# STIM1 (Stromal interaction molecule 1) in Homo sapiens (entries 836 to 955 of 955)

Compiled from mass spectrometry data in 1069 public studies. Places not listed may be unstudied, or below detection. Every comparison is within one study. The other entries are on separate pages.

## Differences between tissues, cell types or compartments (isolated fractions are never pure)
  Homo sapiens; foreskin fibroblasts vs H9 embryonic stem cells: 2.5-fold higher (n=3)
  Homo sapiens; foreskin fibroblasts vs HS980 embryonic stem cells: 2.3-fold higher (n=3)
  Homo sapiens foreskin fibroblasts; nuclear vs cytoplasmic fraction, mock-infected: 2-fold lower (n=3)
  Homo sapiens; immortalized HCMEC/D3 cells vs primary HBMVEC: 1.6-fold lower (n=3)
  human HEK293T cells expressing cleavable epitope-tagged REEP5; microsomes vs cell lysate: 2.5-fold higher (n=3)
  human HEK293T cells expressing cleavable epitope-tagged SEC61b; microsomes vs cell lysate: 1.8-fold higher (n=3)
  Homo sapiens; hepatic stellate cells vs hepatocytes: 2.7-fold lower (n=3)
  Homo sapiens; HepG2 cells vs PH5CH hepatocytes: 2.5-fold higher (n=3)
  Homo sapiens; HLE cells vs PH5CH hepatocytes: 1.7-fold higher (n=3)
  Homo sapiens; HT-29 cells vs iPSCs: 2.3-fold higher (n=3)
  Homo sapiens; HUVECs vs iPSCs: 6.5-fold higher (n=3)
  Homo sapiens; hiPS cells vs HEK293 cells, both carrying inducible KRAB-dCas9: 16-fold lower (n=3)
  Homo sapiens; liver sinusoidal endothelial cells vs hepatocytes: 5.6-fold lower (n=3)
  extracellular vesicles from human MDA-MB-231 breast cancer cells; MoVes vs small EVs: 1.5-fold higher (n=3)
  Homo sapiens; RKO cells vs iPSCs: 1.9-fold higher (n=3)

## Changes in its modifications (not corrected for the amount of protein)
  S257 phosphorylation (Q13586): human 5637 bladder cancer cells; hypoxia and glucose deprivation vs normoxia and glucose-replete: 21-fold higher (n=3)
  S257 phosphorylation (Q13586): left ventricle myocardium of adult humans; advanced heart failure vs non-failing control: 3.1-fold higher (n=8)
  S257 phosphorylation (Q13586): human Jurkat T cells; activation for 18 h vs unstimulated: 2.8-fold lower (n=3)
  S257 phosphorylation (Q13586): human OVCAR5 ovarian cancer cells; cisplatin for 24 h vs untreated, V5-CT45 cells: 2.9-fold lower (n=4)
  S257 phosphorylation (Q13586): human retinal pigment epithelial cells; USP7 inhibitor (2 h) vs untreated: 1.6-fold lower (n=3)
  S257 phosphorylation (Q13586): human retinal pigment epithelial cells; USP7 inhibitor (4 h) vs untreated: 1.6-fold lower (n=2)
  S257 phosphorylation (Q13586): human T24 bladder cancer cells; hypoxia and glucose deprivation vs normoxia and glucose-replete: 41-fold higher (n=3)
  S512 phosphorylation (Q13586): human 59M ovarian cancer cells; CT45 siRNA vs control siRNA, untreated: 2.3-fold lower (n=4)
  S512 phosphorylation (Q13586): human 59M ovarian cancer cells; CT45 siRNA vs control siRNA, carboplatin: 1.8-fold lower (n=4)
  S512 phosphorylation (Q13586): human DLD-1 cells; 10% serum (10 min) vs untreated: 2-fold lower (n=4)
  S512 phosphorylation (Q13586): human HCT116 cells; Salmonella infection (30 min) vs uninfected: 2.2-fold lower (n=3)
  S512 phosphorylation (Q13586): human HCT116 cells; Salmonella infection for 2 h vs 30 min: 2-fold higher (n=3)
  S512 phosphorylation (Q13586): human Jurkat T cells; activation for 18 h vs unstimulated: 1.7-fold lower (n=3)
  S512 phosphorylation (Q13586): human MIA PaCa-2 cells; 10% serum (10 min) vs untreated: 2.8-fold lower (n=4)
  S512 phosphorylation (Q13586): human ML-1 cells; 10% serum (10 min) vs untreated: 2.1-fold higher (n=4)
  S512 phosphorylation (Q13586): human RPE1 epithelial cells; DYRK1B-SFB overexpression (doxycycline, 36 h) vs DYRK1B control line: 7.2-fold higher (n=2)
  S512 phosphorylation (Q13586): human skin-derived mast cells cultured from skin; SCF (8 min) vs untreated: 1.9-fold lower (n=3)
  S512 phosphorylation (Q13586): human skin-derived mast cells cultured from foreskin tissue; SCF (8 min) vs untreated: 1.9-fold lower (n=3)
  S512 phosphorylation (Q13586): human pluripotent stem cells differentiating into cerebral organoids; 4 days vs 0 min of differentiation: 1.4-fold higher (n=4)
  S512 phosphorylation (Q13586): human T24 bladder cancer cells; hypoxia and glucose deprivation vs normoxia and glucose-replete: 2.2-fold higher (n=3)
  S512 phosphorylation (Q13586): human U251 glioblastoma cells; 10 µM L41 (72 h) vs untreated: 1.7-fold higher (n=4)
  S519 phosphorylation (Q13586): human 5637 bladder cancer cells; hypoxia and glucose deprivation vs normoxia and glucose-replete: 2.8-fold higher (n=3)
  S519 phosphorylation (Q13586): human A549 cells; HBSS starvation (1 h) vs fed DMEM: 1.8-fold lower (n=6)
  S519 phosphorylation (Q13586): human HaCaT cells; 10% serum (10 min) vs untreated: 1.7-fold lower (n=4)
  S519 phosphorylation (Q13586): human Jurkat T cells; activation for 15 min vs unstimulated: 5.5-fold higher (n=3)
  S519 phosphorylation (Q13586): human Jurkat T cells; activation for 6 h vs unstimulated: 8-fold higher (n=3)
  S519 phosphorylation (Q13586): human Jurkat T cells; activation for 18 h vs unstimulated: 3.5-fold higher (n=3)
  S519 phosphorylation (Q13586): human OVCAR5 ovarian cancer cells; cisplatin for 24 h vs untreated, V5 control cells: 3.2-fold higher (n=4)
  S519 phosphorylation (Q13586): differentiated human SGBS adipocytes at day 12 vs human SGBS preadipocytes; differentiated adipocytes (solvent) vs preadipocytes: 12-fold higher (n=4)
  S519 phosphorylation (Q13586): human T24 bladder cancer cells; hypoxia and glucose deprivation vs normoxia and glucose-replete: 4.6-fold higher (n=3)
  S521 phosphorylation (Q13586): human 5637 bladder cancer cells; hypoxia and glucose deprivation vs normoxia and glucose-replete: 13-fold higher (n=3)
  S521 phosphorylation (Q13586): human HaCaT cells; 10% serum (10 min) vs untreated: 30-fold higher (n=4)
  S521 phosphorylation (Q13586): human Jurkat T cells; activation for 6 h vs unstimulated: 3.5-fold higher (n=3)
  S521 phosphorylation (Q13586): human Jurkat T cells; activation for 18 h vs unstimulated: 3.4-fold higher (n=3)
  S521 phosphorylation (Q13586): human MM.1S multiple myeloma cells; z-VAD-FMK added to carfilzomib vs carfilzomib alone: 1.7-fold higher (n=3)
  S521 phosphorylation (Q13586): human RPE-1 retinal pigment epithelial cells; DYRK1A(WT)-SFB overexpression vs parental: 1.6-fold higher (n=4)
  S521 phosphorylation (Q13586): human RPE-1 retinal pigment epithelial cells; kinase-dead DYRK1A(K188R)-SFB vs wild-type DYRK1A-SFB overexpression: 1.8-fold lower (n=4)
  S567 phosphorylation (Q13586): washed blood platelets from healthy adult volunteers; CRP-XL (10 µg/ml, 5 min) vs resting: 5.9-fold higher (n=5)
  S567 phosphorylation (Q13586): human ML-1 cells; 10% serum (10 min) vs untreated: 3.6-fold higher (n=4)
  S575 phosphorylation (Q13586): human 59M ovarian cancer cells; CT45 siRNA vs control siRNA, carboplatin: 1.8-fold lower (n=4)
  S575 phosphorylation (Q13586): washed blood platelets from healthy adult volunteers; CRP-XL (10 µg/ml, 5 min) vs resting: 2.2-fold lower (n=5)
  S575 phosphorylation (Q13586): human DLD-1 cells; 10% serum (10 min) vs untreated: 1.6-fold lower (n=4)
  S575 phosphorylation (Q13586): human NCI-H358 lung cancer cells; MRTX1257 (72 h) vs DMSO: 1.5-fold higher (n=4)
  S575 phosphorylation (Q13586): human HaCaT cells; 10% serum (10 min) vs untreated: 2.5-fold lower (n=4)
  S575 phosphorylation (Q13586): human HCT116 cells; Salmonella infection (30 min) vs uninfected: 3.8-fold lower (n=3)
  S575 phosphorylation (Q13586): human HCT116 cells; Salmonella infection for 2 h vs 30 min: 2.2-fold higher (n=3)
  S575 phosphorylation (Q13586): human HEK293 cells; 14H SGK inhibitor vs DMSO, both with IGF1: 2.3-fold lower (n=3)
  S575 phosphorylation (Q13586): human hepatocellular carcinoma cells, phosphopeptide-enriched; glucagon vs vehicle: 2.4-fold lower (n=4)
  S575 phosphorylation (Q13586): human Jurkat T cells; activation for 15 min vs unstimulated: 1.9-fold higher (n=3)
  S575 phosphorylation (Q13586): human Jurkat T cells; activation for 18 h vs unstimulated: 2-fold higher (n=3)
  S575 phosphorylation (Q13586): human MCF-7 breast cancer cells; FGF4 (1 h) vs untreated: 1.8-fold lower (n=3)
  S575 phosphorylation (Q13586): human MIA PaCa-2 cells; 10% serum (10 min) vs untreated: 2.1-fold lower (n=4)
  S575 phosphorylation (Q13586): primary human monocyte-derived macrophages differentiated in vitro from blood CD14+ monocytes; M2a (M-CSF, then IL-4 and IL-13) vs M1 (GM-CSF, then LPS and IFN-γ): 5.2-fold higher (n=4)
  S575 phosphorylation (Q13586): human pancreatic ductal adenocarcinoma cells; copanlisib plus subasumstat (24 h) vs vehicle control (24 h): 2.8-fold higher (n=3)
  S575 phosphorylation (Q13586): human retinal pigment epithelial cells; USP7 inhibitor (2 h) vs untreated: 1.4-fold lower (n=3)
  S575 phosphorylation (Q13586): human retinal pigment epithelial cells; okadaic acid vs untreated: 1.8-fold higher (n=3)
  S575 phosphorylation (Q13586): differentiated human SGBS adipocytes at day 12; 2 µM rosiglitazone vs solvent control: 1.9-fold lower (n=4)
  S575 phosphorylation (Q13586): differentiated human SGBS adipocytes at day 12 vs human SGBS preadipocytes; differentiated adipocytes (solvent) vs preadipocytes: 12-fold higher (n=4)
  S575 phosphorylation (Q13586): human SH-SY5Y neuroblastoma cells, serum-starved for 4 h; 1Ins analog (10 nM, 15 min) vs unstimulated: 1.7-fold lower (n=6)
  S575 phosphorylation (Q13586): human skin-derived mast cells cultured from skin; SCF (8 min) vs untreated: 3.8-fold lower (n=3)
  S575 phosphorylation (Q13586): human skin-derived mast cells cultured from skin; SCF (30 min) vs untreated: 2.7-fold lower (n=3)
  S575 phosphorylation (Q13586): human skin-derived mast cells cultured from foreskin tissue; SCF (8 min) vs untreated: 3.8-fold lower (n=3)
  S575 phosphorylation (Q13586): human skin-derived mast cells cultured from foreskin tissue; SCF (30 min) vs untreated: 2.7-fold lower (n=3)
  S575 phosphorylation (Q13586): CMAS knockout THP-1 macrophages stimulated with LPS; lipid-tethered Siglec-9 glycopolypeptide vs vehicle, both with LPS for 5 min: 1.9-fold lower (n=3)
  S575 phosphorylation (Q13586): human U251 glioblastoma cells; 10 µM L41 (72 h) vs untreated: 1.5-fold higher (n=4)
  S595 phosphorylation (Q13586): human ML-1 cells; 10% serum (10 min) vs untreated: 3.3-fold higher (n=4)
  S608 phosphorylation (Q13586): human BT-474 cells; 10% serum (10 min) vs untreated: 2-fold lower (n=4)
  S608 phosphorylation (Q13586): human cardiac myocytes (HCM) in culture; 10% serum (10 min) vs untreated: 3.2-fold lower (n=4)
  S608 phosphorylation (Q13586): human DLD-1 cells; 10% serum (10 min) vs untreated: 2-fold lower (n=4)
  S608 phosphorylation (Q13586): human HaCaT cells; 10% serum (10 min) vs untreated: 5.6-fold lower (n=4)
  S608 phosphorylation (Q13586): human ML-1 cells; 10% serum (10 min) vs untreated: 2.2-fold lower (n=4)
  S608 phosphorylation (Q13586): human OVCAR5 ovarian cancer cells; cisplatin for 24 h vs untreated, V5 control cells: 3-fold higher (n=4)
  S608 phosphorylation (Q13586): differentiated human SGBS adipocytes at day 12; 2 µM rosiglitazone vs solvent control: 2.4-fold lower (n=4)
  S608 phosphorylation (Q13586): differentiated human SGBS adipocytes at day 12 vs human SGBS preadipocytes; differentiated adipocytes (solvent) vs preadipocytes: 15-fold higher (n=4)
  S608 phosphorylation (Q13586): human SW-480 colorectal adenocarcinoma cells; LB-100 (4 µM, 12 h) vs untreated: 1.6-fold lower (n=4)
  S608 phosphorylation (Q13586): human U251 glioblastoma cells; 10 µM L41 (72 h) vs untreated: 1.9-fold higher (n=4)
  S616 phosphorylation (Q13586): human RPE1 epithelial cells; DYRK1B-SFB overexpression (doxycycline, 36 h) vs DYRK1B control line: 1.8-fold higher (n=2)
  S618 phosphorylation (Q13586): differentiated human SGBS adipocytes at day 12 vs human SGBS preadipocytes; differentiated adipocytes (solvent) vs preadipocytes: 3.8-fold higher (n=4)
  S618 phosphorylation (Q13586): human skin-derived mast cells cultured from skin; SCF (8 min) vs untreated: 2-fold lower (n=3)
  S618 phosphorylation (Q13586): human skin-derived mast cells cultured from skin; SCF (30 min) vs untreated: 2.5-fold lower (n=3)
  S618 phosphorylation (Q13586): human skin-derived mast cells cultured from foreskin tissue; SCF (8 min) vs untreated: 2-fold lower (n=3)
  S618 phosphorylation (Q13586): human skin-derived mast cells cultured from foreskin tissue; SCF (30 min) vs untreated: 2.5-fold lower (n=3)
  S618 phosphorylation (Q13586): human SW-480 colorectal adenocarcinoma cells; LB-100 (4 µM, 12 h) vs untreated: 1.5-fold lower (n=4)
  S618 phosphorylation (Q13586): human U251 glioblastoma cells; 10 µM ALGERNON (72 h) vs untreated: 1.8-fold lower (n=4)
  S620 and/or S621 phosphorylation (Q13586): human BL-2 Burkitt lymphoma cells; 30 min anti-IgM stimulation vs unstimulated, both with DMSO solvent: 1.7-fold higher (n=2)
  S621 phosphorylation (Q13586): human cardiac myocytes (HCM) in culture; 10% serum (10 min) vs untreated: 290-fold higher (n=4)
  S621 phosphorylation (Q13586): human PANC-1 pancreatic carcinoma cells; vvDD-IL2 vaccinia virus infection vs mock: 2.1-fold higher (n=4)
  S621 phosphorylation (Q13586): differentiated human SGBS adipocytes at day 12 vs human SGBS preadipocytes; differentiated adipocytes (solvent) vs preadipocytes: 3.6-fold higher (n=4)
  S621 phosphorylation (Q13586): human skin-derived mast cells cultured from skin; SCF (8 min) vs untreated: quantified only in SCF 8 min (n=3)
  S621 phosphorylation (Q13586): human skin-derived mast cells cultured from skin; SCF (30 min) vs untreated: quantified only in SCF 30 min (n=3)
  S621 phosphorylation (Q13586): human skin-derived mast cells cultured from foreskin tissue; SCF (8 min) vs untreated: quantified only in SCF 8 min (n=3)
  S621 phosphorylation (Q13586): human skin-derived mast cells cultured from foreskin tissue; SCF (30 min) vs untreated: quantified only in SCF 30 min (n=3)
  S628 phosphorylation (Q13586): human cardiac myocytes (HCM) in culture; 10% serum (10 min) vs untreated: 3.5-fold higher (n=4)
  S628 phosphorylation (Q13586): human HaCaT cells; 10% serum (10 min) vs untreated: 1.5-fold lower (n=4)
  S628 phosphorylation (Q13586): human ML-1 cells; 10% serum (10 min) vs untreated: 1.6-fold higher (n=4)
  S628 phosphorylation (Q13586): human RPE-1 retinal pigment epithelial cells; DYRK1A(WT)-SFB overexpression vs parental: 2-fold higher (n=4)
  S660 phosphorylation (Q13586): human BL-2 Burkitt lymphoma cells; 30 min anti-IgM stimulation vs unstimulated, both with DMSO solvent: 1.6-fold higher (n=2)
  S660 phosphorylation (Q13586): human MIA PaCa-2 pancreatic cancer cells; MRTX1257 (24 h) vs DMSO: 1.3-fold higher (n=4)
  S660 phosphorylation (Q13586): human ML-1 cells; 10% serum (10 min) vs untreated: 8.9-fold higher (n=4)
  S660 phosphorylation (Q13586): human OVCAR5 ovarian cancer cells; cisplatin for 24 h vs untreated, V5-CT45 cells: 2.1-fold higher (n=4)
  S660 phosphorylation (Q13586): human RPE-1 retinal pigment epithelial cells; DYRK1A(WT)-SFB overexpression vs parental: 1.6-fold higher (n=4)
  S660 phosphorylation (Q13586): human RPE-1 retinal pigment epithelial cells; kinase-dead DYRK1A(K188R)-SFB vs wild-type DYRK1A-SFB overexpression: 1.3-fold lower (n=4)
  S660 phosphorylation (Q13586): human U2OS cells; thapsigargin (1 h) vs DMSO control: 2.7-fold higher (n=4)
  S667 phosphorylation (Q13586): human U251 glioblastoma cells; 10 µM L41 (72 h) vs untreated: 3.9-fold higher (n=4)
  S668 phosphorylation (Q13586): human NCI-H358 lung cancer cells; MRTX1257 (72 h) vs DMSO: 1.8-fold higher (n=4)